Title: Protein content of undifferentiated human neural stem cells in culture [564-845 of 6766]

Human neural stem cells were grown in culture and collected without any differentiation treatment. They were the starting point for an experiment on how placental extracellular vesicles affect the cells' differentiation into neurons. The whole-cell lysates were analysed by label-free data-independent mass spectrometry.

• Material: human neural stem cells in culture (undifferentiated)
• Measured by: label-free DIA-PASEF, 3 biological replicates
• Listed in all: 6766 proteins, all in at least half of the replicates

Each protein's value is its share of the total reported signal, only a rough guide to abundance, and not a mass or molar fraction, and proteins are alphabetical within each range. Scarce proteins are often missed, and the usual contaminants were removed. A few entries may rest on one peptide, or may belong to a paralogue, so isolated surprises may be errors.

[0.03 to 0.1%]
• ACO2 Aconitate hydratase, mitochondrial [Q99798]
• AP2B1 AP-2 complex subunit beta [P63010]
• ATP1B1 Sodium/potassium-transporting ATPase subunit beta-1 [P05026]
• ATP5ME ATP synthase F(0) complex subunit e, mitochondrial [P56385]
• C1QBP Complement component 1 Q subcomponent-binding protein, mitochondrial [Q07021]
• COPZ1 Coatomer subunit zeta-1 [P61923]
• CSRP2 Cysteine and glycine-rich protein 2 [Q16527]
• DDB1 DNA damage-binding protein 1 [Q16531]
• DDX6 Probable ATP-dependent RNA helicase DDX6 [P26196]
• EIF3F Eukaryotic translation initiation factor 3 subunit F [O00303]
• EIF3H Eukaryotic translation initiation factor 3 subunit H [O15372]
• ENAH Protein enabled homolog [Q8N8S7]
• IMPDH2 Inosine-5'-monophosphate dehydrogenase 2 [P12268]
• LSS Lanosterol synthase [P48449]
• MAP2 Microtubule-associated protein 2 [P11137]
• MARCKSL1 MARCKS-related protein [P49006]
• MCM3 DNA replication licensing factor MCM3 [P25205]
• MESD LRP chaperone MESD [Q14696]
• MEST Mesoderm-specific transcript homolog protein [Q5EB52]
• NCSTN Nicastrin [Q92542]
• NOP58 Nucleolar protein 58 [Q9Y2X3]
• POR NADPH--cytochrome P450 reductase [P16435]
• PPP1CC Serine/threonine-protein phosphatase PP1-gamma catalytic subunit [P36873]
• PPT1 Palmitoyl-protein thioesterase 1 [P50897]
• PRPF8 Pre-mRNA-processing-splicing factor 8 [Q6P2Q9]
• PSMB7 Proteasome subunit beta type-7 [Q99436]
• PSMC2 26S proteasome regulatory subunit 7 [P35998]
• PUF60 Poly(U)-binding-splicing factor PUF60 [Q9UHX1]
• RBP1 Retinol-binding protein 1 [P09455]
• RPL13A Large ribosomal subunit protein uL13 [P40429]
• RPL3 Large ribosomal subunit protein uL3 [P39023]
• RPS27 Small ribosomal subunit protein eS27 [P42677]
• SEC61B Protein transport protein Sec61 subunit beta [P60468]
• SF3B1 Splicing factor 3B subunit 1 [O75533]
• SPTAN1 Spectrin alpha chain, non-erythrocytic 1 [Q13813]
• SRRM2 Serine/arginine repetitive matrix protein 2 [Q9UQ35]
• TFG Protein TFG [Q92734]
• TMX1 Thioredoxin-related transmembrane protein 1 [Q9H3N1]
• VPS35 Vacuolar protein sorting-associated protein 35 [Q96QK1]

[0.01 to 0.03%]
• ABAT 4-aminobutyrate aminotransferase, mitochondrial [P80404]
• ABCE1 ATP-binding cassette sub-family E member 1 [P61221]
• ACACA Acetyl-CoA carboxylase 1 [Q13085]
• ACAT1 Acetyl-CoA acetyltransferase, mitochondrial [P24752]
• ACIN1 Apoptotic chromatin condensation inducer in the nucleus [Q9UKV3]
• ACTA2 Actin, aortic smooth muscle [P62736]
• AHSA1 Activator of 90 kDa heat shock protein ATPase homolog 1 [O95433]
• AIMP2 Aminoacyl tRNA synthase complex-interacting multifunctional protein 2 [Q13155]
• AK2 Adenylate kinase 2, mitochondrial [P54819]
• AK3 GTP:AMP phosphotransferase AK3, mitochondrial [Q9UIJ7]
• ALDH18A1 Delta-1-pyrroline-5-carboxylate synthase [P54886]
• ARCN1 Coatomer subunit delta [P48444]
• ARGLU1 Arginine and glutamate-rich protein 1 [Q9NWB6]
• ARL3 ADP-ribosylation factor-like protein 3 [P36405]
• ARPC2 Actin-related protein 2/3 complex subunit 2 [O15144]
• ARPC5 Actin-related protein 2/3 complex subunit 5 [O15511]
• ATP5PB ATP synthase peripheral stalk subunit b, mitochondrial [P24539]
• BASP1 Brain acid soluble protein 1 [P80723]
• BCAP31 B-cell receptor-associated protein 31 [P51572]
• BCL7A B-cell CLL/lymphoma 7 protein family member A [Q4VC05]
• BSG Basigin [P35613]
• CALD1 Caldesmon [Q05682]
• CAMK2D Calcium/calmodulin-dependent protein kinase type II subunit delta [Q13557]
• CAPNS1 Calpain small subunit 1 [P04632]
• CAPRIN1 Caprin-1 [Q14444]
• CARHSP1 Calcium-regulated heat-stable protein 1 [Q9Y2V2]
• CASP6 Caspase-6 [P55212]
• CBX1 Chromobox protein homolog 1 [P83916]
• CBX5 Chromobox protein homolog 5 [P45973]
• CCT6B T-complex protein 1 subunit zeta-2 [Q92526]
• CD63 CD63 antigen [P08962]
• CDC37 Hsp90 co-chaperone Cdc37 [Q16543]
• CDC42 Cell division control protein 42 homolog [P60953]
• CDC5L Cell division cycle 5-like protein [Q99459]
• CDH2 Cadherin-2 [P19022]
• CDK1 Cyclin-dependent kinase 1 [P06493]
• CHD4 Chromodomain-helicase-DNA-binding protein 4 [Q14839]
• CHD7 Chromodomain-helicase-DNA-binding protein 7 [Q9P2D1]
• CIRBP Cold-inducible RNA-binding protein [Q14011]
• CKAP5 Cytoskeleton-associated protein 5 [Q14008]
• CLIC4 Chloride intracellular channel protein 4 [Q9Y696]
• CNBP CCHC-type zinc finger nucleic acid binding protein [P62633]
• COL14A1 Collagen alpha-1(XIV) chain [Q05707]
• COPB2 Coatomer subunit beta' [P35606]
• COPE Coatomer subunit epsilon [O14579]
• CPNE3 Copine-3 [O75131]
• CPSF6 Cleavage and polyadenylation specificity factor subunit 6 [Q16630]
• CSDE1 Cold shock domain-containing protein E1 [O75534]
• CSRP1 Cysteine and glycine-rich protein 1 [P21291]
• CTNNA1 Catenin alpha-1 [P35221]
• CTNNB1 Catenin beta-1 [P35222]
• CTPS1 CTP synthase 1 [P17812]
• CUTA Protein CutA [O60888]
• CYC1 Cytochrome c1, heme protein, mitochondrial [P08574]
• CYP51A1 Lanosterol 14-alpha demethylase [Q16850]
• DARS1 Aspartate--tRNA ligase, cytoplasmic [P14868]
• DECR1 2,4-dienoyl-CoA reductase [(3E)-enoyl-CoA-producing], mitochondrial [Q16698]
• DHX15 ATP-dependent RNA helicase DHX15 [O43143]
• DIABLO Diablo IAP-binding mitochondrial protein [Q9NR28]
• DLAT Dihydrolipoyllysine-residue acetyltransferase component of pyruvate dehydrogenase complex, mitochondrial [P10515]
• DLST Dihydrolipoyllysine-residue succinyltransferase component of 2-oxoglutarate dehydrogenase complex, mitochondrial [P36957]
• DNAJA1 DnaJ homolog subfamily A member 1 [P31689]
• DNAJB11 DnaJ homolog subfamily B member 11 [Q9UBS4]
• DNM2 Dynamin-2 [P50570]
• DTYMK Thymidylate kinase [P23919]
• ECI1 Enoyl-CoA delta isomerase 1, mitochondrial [P42126]
• EIF1AX Eukaryotic translation initiation factor 1A, X-chromosomal [P47813]
• EIF2S1 Eukaryotic translation initiation factor 2 subunit 1 [P05198]
• EIF2S2 Eukaryotic translation initiation factor 2 subunit 2 [P20042]
• EIF3A Eukaryotic translation initiation factor 3 subunit A [Q14152]
• EIF3B Eukaryotic translation initiation factor 3 subunit B [P55884]
• EIF3CL/EIF3C Eukaryotic translation initiation factor 3 subunit C-like protein [B5ME19]
• EIF3G Eukaryotic translation initiation factor 3 subunit G [O75821]
• EIF3M Eukaryotic translation initiation factor 3 subunit M [Q7L2H7]
• EIF4E Eukaryotic translation initiation factor 4E [P06730]
• EIF4G1 Eukaryotic translation initiation factor 4 gamma 1 [Q04637]
• EIF4G2 Eukaryotic translation initiation factor 4 gamma 2 [P78344]
• EPRS1 Bifunctional glutamate/proline--tRNA ligase [P07814]
• ERP44 Endoplasmic reticulum resident protein 44 [Q9BS26]
• ESD S-formylglutathione hydrolase [P10768]
• ETFB Electron transfer flavoprotein subunit beta [P38117]
• FABP3 Fatty acid-binding protein, heart [P05413]
• FAM98B Protein FAM98B [Q52LJ0]
• FH Fumarate hydratase, mitochondrial [P07954]
• FLNB Filamin-B [O75369]
• G6PD Glucose-6-phosphate 1-dehydrogenase [P11413]
• GAP43 Neuromodulin [P17677]
• GARS1 Glycine--tRNA ligase [P41250]
• GART Trifunctional purine biosynthetic protein adenosine-3 [P22102]
• GNAI3 Guanine nucleotide-binding protein G(i) subunit alpha-3 [P08754]
• GNAS Guanine nucleotide-binding protein G(s) subunit alpha isoforms short [P63092]
• GNG2 Guanine nucleotide-binding protein G(I)/G(S)/G(O) subunit gamma-2 [P59768]
• GNS N-acetylglucosamine-6-sulfatase [P15586]
• GPI Glucose-6-phosphate isomerase [P06744]
• GPX1 Glutathione peroxidase 1 [P07203]
• GSPT1 Eukaryotic peptide chain release factor GTP-binding subunit ERF3A [P15170]
• HADH Hydroxyacyl-coenzyme A dehydrogenase, mitochondrial [Q16836]
• HADHA Trifunctional enzyme subunit alpha, mitochondrial [P40939]
• HARS1 Histidine--tRNA ligase, cytoplasmic [P12081]
• HAT1 Histone acetyltransferase type B catalytic subunit [O14929]
• HK1 Hexokinase-1 [P19367]
• HMGA2 High mobility group protein HMGI-C [P52926]
• HNRNPF Heterogeneous nuclear ribonucleoprotein F [P52597]
• HNRNPUL2 Heterogeneous nuclear ribonucleoprotein U-like protein 2 [Q1KMD3]
• IARS1 Isoleucine--tRNA ligase, cytoplasmic [P41252]
• IGF2BP3 Insulin-like growth factor 2 mRNA-binding protein 3 [O00425]
• JPT1 Jupiter microtubule associated homolog 1 [Q9UK76]
• KLC1 Kinesin light chain 1 [Q07866]
• KPNA4 Importin subunit alpha-3 [O00629]
• LARS1 Leucine--tRNA ligase, cytoplasmic [Q9P2J5]
• LDHA L-lactate dehydrogenase A chain [P00338]
• LUC7L2 Putative RNA-binding protein Luc7-like 2 [Q9Y383]
• LYPLA1 Acyl-protein thioesterase 1 [O75608]
• MAGOH Protein mago nashi homolog [P61326]
• MAPK1 Mitogen-activated protein kinase 1 [P28482]
• MCM4 DNA replication licensing factor MCM4 [P33991]
• MCM6 DNA replication licensing factor MCM6 [Q14566]
• ME2 NAD-dependent malic enzyme, mitochondrial [P23368]
• MT-ATP6 ATP synthase F(0) complex subunit a [P00846]
• MTA2 Metastasis-associated protein MTA2 [O94776]
• MTDH Protein LYRIC [Q86UE4]
• MTHFD1 C-1-tetrahydrofolate synthase, cytoplasmic [P11586]
• MYEF2 Myelin expression factor 2 [Q9P2K5]
• NCALD Neurocalcin-delta [P61601]
• NDUFA4 Cytochrome c oxidase subunit NDUFA4 [O00483]
• NDUFAB1 Acyl carrier protein, mitochondrial [O14561]
• NDUFS3 NADH dehydrogenase [ubiquinone] iron-sulfur protein 3, mitochondrial [O75489]
• NEFL Neurofilament light polypeptide [P07196]
• NOP56 Nucleolar protein 56 [O00567]
• NPEPPS Puromycin-sensitive aminopeptidase [P55786]
• NT5DC2 5'-nucleotidase domain-containing protein 2 [Q9H857]
• NUDT5 ADP-sugar pyrophosphatase [Q9UKK9]
• NUMA1 Nuclear mitotic apparatus protein 1 [Q14980]
• OCIAD1 OCIA domain-containing protein 1 [Q9NX40]
• OGA Protein O-GlcNAcase [O60502]
• OLA1 Obg-like ATPase 1 [Q9NTK5]
• PABPC4 Polyadenylate-binding protein 4 [Q13310]
• PAFAH1B2 Platelet-activating factor acetylhydrolase IB subunit alpha2 [P68402]
• PAIP1 Polyadenylate-binding protein-interacting protein 1 [Q9H074]
• PCBD1 Pterin-4-alpha-carbinolamine dehydratase [P61457]
• PDAP1 28 kDa heat- and acid-stable phosphoprotein [Q13442]
• PDHA1 Pyruvate dehydrogenase E1 component subunit alpha, somatic form, mitochondrial [P08559]
• PDHB Pyruvate dehydrogenase E1 component subunit beta, mitochondrial [P11177]
• PFAS Phosphoribosylformylglycinamidine synthase [O15067]
• PFDN1 Prefoldin subunit 1 [O60925]
• PFDN2 Prefoldin subunit 2 [Q9UHV9]
• PFN2 Profilin-2 [P35080]
• PHC2 Polyhomeotic-like protein 2 [Q8IXK0]
• PLS3 Plastin-3 [P13797]
• PODXL Podocalyxin [O00592]
• PON2 Serum paraoxonase/arylesterase 2 [Q15165]
• PPIL1 Peptidyl-prolyl cis-trans isomerase-like 1 [Q9Y3C6]
• PPP1CB Serine/threonine-protein phosphatase PP1-beta catalytic subunit [P62140]
• PPP2CB Serine/threonine-protein phosphatase 2A catalytic subunit beta isoform [P62714]
• PRAF2 PRA1 family protein 2 [O60831]
• PRMT5 Protein arginine N-methyltransferase 5 [O14744]
• PSMA5 Proteasome subunit alpha type-5 [P28066]
• PSMB1 Proteasome subunit beta type-1 [P20618]
• PSMB2 Proteasome subunit beta type-2 [P49721]
• PSMB4 Proteasome subunit beta type-4 [P28070]
• PSMC4 26S proteasome regulatory subunit 6B [P43686]
• PSMC6 26S proteasome regulatory subunit 10B [P62333]
• PSMD1 26S proteasome non-ATPase regulatory subunit 1 [Q99460]
• PSMD11 26S proteasome non-ATPase regulatory subunit 11 [O00231]
• PSMD13 26S proteasome non-ATPase regulatory subunit 13 [Q9UNM6]
• PSMD14 26S proteasome non-ATPase regulatory subunit 14 [O00487]
• PSMD2 26S proteasome non-ATPase regulatory subunit 2 [Q13200]
• PSMD3 26S proteasome non-ATPase regulatory subunit 3 [O43242]
• PSMD8 26S proteasome non-ATPase regulatory subunit 8 [P48556]
• PSME1 Proteasome activator complex subunit 1 [Q06323]
• PSPC1 Paraspeckle component 1 [Q8WXF1]
• PTTG1IP Pituitary tumor-transforming gene 1 protein-interacting protein [P53801]
• RAB14 Ras-related protein Rab-14 [P61106]
• RAB31 Ras-related protein Rab-31 [Q13636]
• RANBP2 E3 SUMO-protein ligase RanBP2 [P49792]
• RAP1BL/RAP1B Ras-related protein Rap-1b-like protein [A6NIZ1]
• RARS1 Arginine--tRNA ligase, cytoplasmic [P54136]
• RBM14 RNA-binding protein 14 [Q96PK6]
• RBM15 RNA-binding protein 15 [Q96T37]
• RBM4 RNA-binding protein 4 [Q9BWF3]
• RNH1 Ribonuclease inhibitor [P13489]
• RNPS1 RNA-binding protein with serine-rich domain 1 [Q15287]
• RPL10 Large ribosomal subunit protein uL16 [P27635]
• RPL14 Large ribosomal subunit protein eL14 [P50914]
• RPL35A Large ribosomal subunit protein eL33 [P18077]
• RPS20 Small ribosomal subunit protein uS10 [P60866]
• RPS29 Small ribosomal subunit protein uS14 [P62273]
• RTCB RNA-splicing ligase RtcB homolog [Q9Y3I0]
• RTRAF RNA transcription, translation and transport factor protein [Q9Y224]
• SAE1 SUMO-activating enzyme subunit 1 [Q9UBE0]
• SARS1 Serine--tRNA ligase, cytoplasmic [P49591]
• SCP2 Sterol carrier protein 2 [P22307]
• SEC22B Vesicle-trafficking protein SEC22b [O75396]
• SEC31A Protein transport protein Sec31A [O94979]
• SEC61A1 Protein transport protein Sec61 subunit alpha isoform 1 [P61619]
• SEPTIN11 Septin-11 [Q9NVA2]
• SEPTIN2 Septin-2 [Q15019]
• SEPTIN9 Septin-9 [Q9UHD8]
• SERBP1 SERPINE1 mRNA-binding protein 1 [Q8NC51]
• SF1 Splicing factor 1 [Q15637]
• SF3A1 Splicing factor 3A subunit 1 [Q15459]
• SGPL1 Sphingosine-1-phosphate lyase 1 [O95470]
• SH3BGRL Adapter SH3BGRL [O75368]
• SH3BGRL3 SH3 domain-binding glutamic acid-rich-like protein 3 [Q9H299]
• SH3PXD2B SH3 and PX domain-containing protein 2B [A1X283]
• SLC25A1 Tricarboxylate transport protein, mitochondrial [P53007]
• SLC25A13 Electrogenic aspartate/glutamate antiporter SLC25A13, mitochondrial [Q9UJS0]
• SMARCA4 SWI/SNF-related matrix-associated actin-dependent regulator of chromatin subfamily A member 4 [P51532]
• SMARCA5 SWI/SNF-related matrix-associated actin-dependent regulator of chromatin subfamily A member 5 [O60264]
• SMARCB1 SWI/SNF-related matrix-associated actin-dependent regulator of chromatin subfamily B member 1 [Q12824]
• SMARCE1 SWI/SNF-related matrix-associated actin-dependent regulator of chromatin subfamily E member 1 [Q969G3]
• SNRPB Small nuclear ribonucleoprotein-associated proteins B and B' [P14678]
• SNRPE Small nuclear ribonucleoprotein E [P62304]
• SPARC SPARC [P09486]
• SPTBN1 Spectrin beta chain, non-erythrocytic 1 [Q01082]
• SREK1 Splicing regulatory glutamine/lysine-rich protein 1 [Q8WXA9]
• STMN2 Stathmin-2 [Q93045]
• STOML2 Stomatin-like protein 2, mitochondrial [Q9UJZ1]
• STT3B Dolichyl-diphosphooligosaccharide--protein glycosyltransferase subunit STT3B [Q8TCJ2]
• SUPT16H FACT complex subunit SPT16 [Q9Y5B9]
• TAGLN3 Transgelin-3 [Q9UI15]
• TARDBP TAR DNA-binding protein 43 [Q13148]
• TFRC Transferrin receptor protein 1 [P02786]
• THRAP3 Thyroid hormone receptor-associated protein 3 [Q9Y2W1]
• TIMM13 Mitochondrial import inner membrane translocase subunit Tim13 [Q9Y5L4]
• TMED9 Transmembrane emp24 domain-containing protein 9 [Q9BVK6]
• TMEM43 Transmembrane protein 43 [Q9BTV4]
• TOMM40 Mitochondrial import receptor subunit TOM40 homolog [O96008]
• TOP2B DNA topoisomerase 2-beta [Q02880]
• TPR Nucleoprotein TPR [P12270]
• TRA2B Transformer-2 protein homolog beta [P62995]
• TTYH3 Protein tweety homolog 3 [Q9C0H2]
• TXNDC12 Thioredoxin domain-containing protein 12 [O95881]
• TXNDC5 Thioredoxin domain-containing protein 5 [Q8NBS9]
• UBA2 SUMO-activating enzyme subunit 2 [Q9UBT2]
• UBE2K Ubiquitin-conjugating enzyme E2 K [P61086]
• UBE2M NEDD8-conjugating enzyme Ubc12 [P61081]
• UGP2 UTP--glucose-1-phosphate uridylyltransferase [Q16851]
• URM1 Ubiquitin-related modifier 1 [Q9BTM9]
• USP10 Ubiquitin carboxyl-terminal hydrolase 10 [Q14694]
• USP14 Ubiquitin carboxyl-terminal hydrolase 14 [P54578]
• VMA21 Vacuolar ATPase assembly integral membrane protein VMA21 [Q3ZAQ7]
• VRK1 Serine/threonine-protein kinase VRK1 [Q99986]